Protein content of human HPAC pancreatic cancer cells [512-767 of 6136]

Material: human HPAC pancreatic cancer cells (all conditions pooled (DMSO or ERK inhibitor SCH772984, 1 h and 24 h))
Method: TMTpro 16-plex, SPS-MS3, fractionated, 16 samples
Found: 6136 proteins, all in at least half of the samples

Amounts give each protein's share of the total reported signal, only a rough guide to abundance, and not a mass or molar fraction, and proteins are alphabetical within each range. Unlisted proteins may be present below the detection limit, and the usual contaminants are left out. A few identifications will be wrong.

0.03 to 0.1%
ADAR, Double-stranded RNA-specific adenosine deaminase
ADH5, Alcohol dehydrogenase class-3
AKR1C3, Aldo-keto reductase family 1 member C3
ARPC2, Actin-related protein 2/3 complex subunit 2
ATP2B4, Plasma membrane calcium-transporting ATPase 4
ATP5PD, ATP synthase peripheral stalk subunit d, mitochondrial
BRIX1, Ribosome biogenesis protein BRX1 homolog
CALM3/CALM2/CALM1, Calmodulin-3
CDC23, Cell division cycle protein 23 homolog
CEACAM6, Cell adhesion molecule CEACAM6
COTL1, Coactosin-like protein
DDX3X/DDX3Y, ATP-dependent RNA helicase DDX3X
DDX46, Probable ATP-dependent RNA helicase DDX46
DECR1, 2,4-dienoyl-CoA reductase [(3E)-enoyl-CoA-producing], mitochondrial
DNAJA2, DnaJ homolog subfamily A member 2
DNAJB1, DnaJ homolog subfamily B member 1
DNM2, Dynamin-2
DPYSL5, Dihydropyrimidinase-related protein 5
EFHD2, EF-hand domain-containing protein D2
EHD1, EH domain-containing protein 1
EIF3C/EIF3CL, Eukaryotic translation initiation factor 3 subunit C
EPB41L1, Band 4.1-like protein 1
EPS8, Epidermal growth factor receptor kinase substrate 8
ESYT2, Extended synaptotagmin-2
FERMT1, Fermitin family homolog 1
GDI1, Rab GDP dissociation inhibitor alpha
GLOD4, Glyoxalase domain-containing protein 4
GSN, Gelsolin
HK2, Hexokinase-2
KHSRP, Far upstream element-binding protein 2
LAMA3, Laminin subunit alpha-3
LAMB3, Laminin subunit beta-3
LAP3, Cytosol aminopeptidase
LIMA1, LIM domain and actin-binding protein 1
LMNB2, Lamin-B2
LONP1, Lon protease homolog, mitochondrial
LRRC59, Leucine-rich repeat-containing protein 59
MCM2, DNA replication licensing factor MCM2
MTDH, Protein LYRIC
NANS, N-acetylneuraminate-9-phosphate synthase
NARS1, Asparagine--tRNA ligase, cytoplasmic
NOLC1, Nucleolar and coiled-body phosphoprotein 1
NOP56, Nucleolar protein 56
NT5C2, Cytosolic purine 5'-nucleotidase
NUP155, Nuclear pore complex protein Nup155
NUP93, Nuclear pore complex protein Nup93
OGDH, 2-oxoglutarate dehydrogenase complex component E1
OLA1, Obg-like ATPase 1
PAK2, Serine/threonine-protein kinase PAK 2
PGM1, Phosphoglucomutase-1
PHB2, Prohibitin-2
PHPT1, 14 kDa phosphohistidine phosphatase
PPA2, Inorganic pyrophosphatase 2, mitochondrial
PSMA5, Proteasome subunit alpha type-5
PSMD12, 26S proteasome non-ATPase regulatory subunit 12
RAB5C, Ras-related protein Rab-5C
RCC1, Regulator of chromosome condensation
RPL19, Large ribosomal subunit protein eL19
RPS13, Small ribosomal subunit protein uS15
RTN4, Reticulon-4
RTRAF, RNA transcription, translation and transport factor protein
SEPTIN9, Septin-9
SHMT2, Serine hydroxymethyltransferase, mitochondrial
SMU1, WD40 repeat-containing protein SMU1
SNX2, Sorting nexin-2
SRP68, Signal recognition particle subunit SRP68
SRRT, Serrate RNA effector molecule homolog
SSRP1, FACT complex subunit SSRP1
STAT1, Signal transducer and activator of transcription 1-alpha/beta
TRIM25, E3 ubiquitin/ISG15 ligase TRIM25
TTLL12, Tubulin--tyrosine ligase-like protein 12
UBA6, Ubiquitin-like modifier-activating enzyme 6
UGP2, UTP--glucose-1-phosphate uridylyltransferase
YWHAB, 14-3-3 protein beta/alpha

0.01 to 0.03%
ABRACL, Costars family protein ABRACL
ACO1, Cytoplasmic aconitate hydratase
ACTR2, Actin-related protein 2
ADRM1, Proteasomal ubiquitin receptor ADRM1
AFG3L2, Mitochondrial inner membrane m-AAA protease component AFG3L2
AK3, GTP:AMP phosphotransferase AK3, mitochondrial
AKAP12, A-kinase anchor protein 12
ALDH18A1, Delta-1-pyrroline-5-carboxylate synthase
ALDOC, Fructose-bisphosphate aldolase C
ALPP, Alkaline phosphatase, placental type
AP2M1, AP-2 complex subunit mu
AP3D1, AP-3 complex subunit delta-1
ARF4, ADP-ribosylation factor 4
ARHGAP18, Rho GTPase-activating protein 18
ARL8B, ADP-ribosylation factor-like protein 8B
ASS1, Argininosuccinate synthase
ATP1B3, Sodium/potassium-transporting ATPase subunit beta-3
ATP5F1C, ATP synthase F(1) complex subunit gamma, mitochondrial
BCAP31, B-cell receptor-associated protein 31
BPNT1, 3'(2'),5'-bisphosphate nucleotidase 1
BTF3, Transcription factor BTF3
BZW2, eIF5-mimic protein 1
CAPZA2, F-actin-capping protein subunit alpha-2
CARS1, Cysteine--tRNA ligase, cytoplasmic
CBX3, Chromobox protein homolog 3
CBX5, Chromobox protein homolog 5
CCAR2, Cell cycle and apoptosis regulator protein 2
CD9, CD9 antigen
CDK1, Cyclin-dependent kinase 1
CHD4, Chromodomain-helicase-DNA-binding protein 4
CHMP4B, Charged multivesicular body protein 4b
CKAP4, Cytoskeleton-associated protein 4
COPB2, Coatomer subunit beta'
CTNNB1, Catenin beta-1
CYB5R3, NADH-cytochrome b5 reductase 3
CYFIP1, Cytoplasmic FMR1-interacting protein 1
CYP2S1, Cytochrome P450 2S1
DARS1, Aspartate--tRNA ligase, cytoplasmic
DCTN2, Dynactin subunit 2
DDX42, ATP-dependent RNA helicase DDX42
DDX6, Probable ATP-dependent RNA helicase DDX6
DNMT1, DNA (cytosine-5)-methyltransferase 1
DSG2, Desmoglein-2
ECH1, Delta(3,5)-Delta(2,4)-dienoyl-CoA isomerase, mitochondrial
ECPAS, Proteasome adapter and scaffold protein ECM29
EHD4, EH domain-containing protein 4
EIF2S1, Eukaryotic translation initiation factor 2 subunit 1
EIF3D, Eukaryotic translation initiation factor 3 subunit D
EIF3H, Eukaryotic translation initiation factor 3 subunit H
EIF4A3, Eukaryotic initiation factor 4A-III
EIF5, Eukaryotic translation initiation factor 5
EIF6, Eukaryotic translation initiation factor 6
ELOB, Elongin-B
FABP5, Fatty acid-binding protein 5
FDFT1, Squalene synthase
FDPS, Farnesyl pyrophosphate synthase
GCLC, Glutamate--cysteine ligase catalytic subunit
GFM1, Elongation factor G, mitochondrial
GLS, Glutaminase kidney isoform, mitochondrial
GNB1, Guanine nucleotide-binding protein G(I)/G(S)/G(T) subunit beta-1
GNPDA1, Glucosamine-6-phosphate deaminase 1
GPD2, Glycerol-3-phosphate dehydrogenase, mitochondrial
GPRC5A, Retinoic acid-induced protein 3
GSPT1, Eukaryotic peptide chain release factor GTP-binding subunit ERF3A
GSR, Glutathione reductase, mitochondrial
GSTK1, Glutathione S-transferase kappa 1
H1-4, Histone H1.4
HADH, Hydroxyacyl-coenzyme A dehydrogenase, mitochondrial
HADHB, Trifunctional enzyme subunit beta, mitochondrial
HARS1, Histidine--tRNA ligase, cytoplasmic
HCFC1, Host cell factor 1
HINT1, Adenosine 5'-monophosphoramidase HINT1
HK1, Hexokinase-1
HNRNPA3, Heterogeneous nuclear ribonucleoprotein A3
HNRNPF, Heterogeneous nuclear ribonucleoprotein F
HNRNPUL2, Heterogeneous nuclear ribonucleoprotein U-like protein 2
HSD17B10, 3-hydroxyacyl-CoA dehydrogenase type-2
HSD17B12, Very-long-chain 3-oxoacyl-CoA reductase
IDE, Insulin-degrading enzyme
IGF2BP3, Insulin-like growth factor 2 mRNA-binding protein 3
IPO4, Importin-4
ITGA6, Integrin alpha-6
ITGAV, Integrin alpha-V
LAMC2, Laminin subunit gamma-2
LARP1, La-related protein 1
LETM1, Mitochondrial proton/calcium exchanger protein
MAPK1, Mitogen-activated protein kinase 1
MCM5, DNA replication licensing factor MCM5
MCM7, DNA replication licensing factor MCM7
MSH6, DNA mismatch repair protein Msh6
MTREX, Exosome RNA helicase MTR4
MYBBP1A, Myb-binding protein 1A
MYO1B, Unconventional myosin-Ib
NAA15, N-alpha-acetyltransferase 15, NatA auxiliary subunit
NAMPT, Nicotinamide phosphoribosyltransferase
NAP1L4, Nucleosome assembly protein 1-like 4
NDUFS1, NADH-ubiquinone oxidoreductase 75 kDa subunit, mitochondrial
NHERF1, Na(+)/H(+) exchange regulatory cofactor NHE-RF1
NME1, Nucleoside diphosphate kinase A
NOMO2, BOS complex subunit NOMO2
NUDC, Nuclear migration protein nudC
NUDT21, Cleavage and polyadenylation specificity factor subunit 5
NUP210, Nuclear pore membrane glycoprotein 210
NUP98, Nuclear pore complex protein Nup98-Nup96
PABPC4, Polyadenylate-binding protein 4
PDCD11, Protein RRP5 homolog
PDS5B, Sister chromatid cohesion protein PDS5 homolog B
PDXK, Pyridoxal kinase
PFDN5, Prefoldin subunit 5
PKN2, Serine/threonine-protein kinase N2
PLXNB2, Plexin-B2
POLB, DNA polymerase beta
PPM1G, Protein phosphatase 1G
PREP, Prolyl endopeptidase
PRPF19, Pre-mRNA-processing factor 19
PRRC2C, Protein PRRC2C
PSAT1, Phosphoserine aminotransferase
PSMA1, Proteasome subunit alpha type-1
PSMB3, Proteasome subunit beta type-3
PSMC4, 26S proteasome regulatory subunit 6B
PSME3, Proteasome activator complex subunit 3
PTGR1, Prostaglandin reductase 1
PUF60, Poly(U)-binding-splicing factor PUF60
RAD23B, UV excision repair protein RAD23 homolog B
RAI14, Ankycorbin
RBBP7, Histone-binding protein RBBP7
RBM39, RNA-binding protein 39
RCC2, Protein RCC2
RCN1, Reticulocalbin-1
ROCK2, Rho-associated protein kinase 2
RPS21, Small ribosomal subunit protein eS21
RPS23, Small ribosomal subunit protein uS12
RPS5, Small ribosomal subunit protein uS7
RSL1D1, Ribosomal L1 domain-containing protein 1
S100A13, Protein S100-A13
SAE1, SUMO-activating enzyme subunit 1
SAMD9, Sterile alpha motif domain-containing protein 9
SCRN1, Secernin-1
SEPTIN2, Septin-2
SEPTIN7, Septin-7
SERPINB6, Serpin B6
SGPL1, Sphingosine-1-phosphate lyase 1
SLC1A5, Neutral amino acid transporter B(0)
SLC25A1, Tricarboxylate transport protein, mitochondrial
SLC25A24, Mitochondrial adenyl nucleotide antiporter SLC25A24
SLC25A3, Solute carrier family 25 member 3
SMAP, Small acidic protein
SMARCA5, SWI/SNF-related matrix-associated actin-dependent regulator of chromatin subfamily A member 5
SMARCC2, SWI/SNF complex subunit SMARCC2
SMC4, Structural maintenance of chromosomes protein 4
SMS, Spermine synthase
SNRNP70, U1 small nuclear ribonucleoprotein 70 kDa
SNRPD3, Small nuclear ribonucleoprotein Sm D3
SORBS2, Sorbin and SH3 domain-containing protein 2
SRP54, Signal recognition particle subunit SRP54
SRP72, Signal recognition particle subunit SRP72
SRRM2, Serine/arginine repetitive matrix protein 2
SRSF11, Serine/arginine-rich splicing factor 11
SRSF3, Serine/arginine-rich splicing factor 3
SRSF9, Serine/arginine-rich splicing factor 9
STRAP, Serine-threonine kinase receptor-associated protein
SUB1, Activated RNA polymerase II transcriptional coactivator p15
SUCLG2, Succinate--CoA ligase [GDP-forming] subunit beta, mitochondrial
SUGT1, Protein SGT1 homolog
SYNE2, Nesprin-2
TGFBR2, TGF-beta receptor type-2
THRAP3, Thyroid hormone receptor-associated protein 3
TMOD3, Tropomodulin-3
TNKS1BP1, 182 kDa tankyrase-1-binding protein
TOMM70, Mitochondrial import receptor subunit TOM70
TP53BP1, TP53-binding protein 1
TPM4, Tropomyosin alpha-4 chain
TRAP1, Heat shock protein 75 kDa, mitochondrial
TSN, Translin
TSPO, Translocator protein
TWF1, Twinfilin-1
TXNDC5, Thioredoxin domain-containing protein 5
UBE2I, SUMO-conjugating enzyme UBC9
USP39, Ubiquitin carboxyl-terminal hydrolase 39
USP9X, Ubiquitin carboxyl-terminal hydrolase 9X
YWHAH, 14-3-3 protein eta
ZFR, Zinc finger RNA-binding protein